== Male versus female whole-body metabolites in 5-day-old Drosophila sechellia ==

Virgin male and female Drosophila sechellia were reared on banana medium and frozen whole at 5 days of age. Polar metabolites were measured by targeted HILIC LC-MS/MS, and males were compared with females.

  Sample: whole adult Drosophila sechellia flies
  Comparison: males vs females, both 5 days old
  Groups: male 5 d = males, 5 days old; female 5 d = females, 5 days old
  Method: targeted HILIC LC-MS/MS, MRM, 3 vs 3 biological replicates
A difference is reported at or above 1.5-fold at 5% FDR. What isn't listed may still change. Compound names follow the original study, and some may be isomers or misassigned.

Of 108 compounds tested, 6 were higher and 2 lower in “male 5 d” than in “female 5 d”.

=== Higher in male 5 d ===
name	fold
Linolenic acid	5×
Inositol	4.7×
Cystine	3.5×
Cystathionine	2×
Adenine	2×
Adenosine	2×

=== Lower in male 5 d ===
compound	fold
Kynurenine	3.1×
Lysine	3×

Males carry more linolenic acid, inositol and cystine, while kynurenine and lysine are lower than in females. Because whole bodies were sampled, part of the sex difference reflects the ovaries and developing eggs of females rather than differences in shared tissues.